**Sus scrofa XP_020944110.1, monocarboxylate transporter 1 isoform X1**

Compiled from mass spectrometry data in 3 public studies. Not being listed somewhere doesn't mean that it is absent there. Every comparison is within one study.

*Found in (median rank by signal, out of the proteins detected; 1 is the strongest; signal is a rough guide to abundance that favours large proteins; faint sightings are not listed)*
skeletal muscle (thigh) [no. 620 of 1700 (1 study)]
heart [no. 550 of 1300 (2 studies, 500 to 610)]
skeletal muscle (upper arm) [no. 700 of 1600 (1 study)]
muscle satellite cells [no. 1100 of 2700 (1 study)]
skeletal muscle [no. 960 of 1800 (2 studies, 620 to 1300)]